Title: LOC100787962 (NECAP PHear domain-containing protein) in Glycine max [I1LYM0]

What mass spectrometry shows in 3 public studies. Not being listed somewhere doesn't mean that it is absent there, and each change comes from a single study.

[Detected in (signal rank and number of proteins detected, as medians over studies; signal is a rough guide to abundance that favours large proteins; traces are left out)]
• radicle  rank 2100 of 3100 (1 study)
• leaf  rank 4500 of 7200 (1 study)

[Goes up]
• flooding (2 days) vs non-flooded, in mutant line — roots including hypocotyl of 4-day-old soybean seedlings, flooding-tolerant mutant line — 8.4-fold (n=3)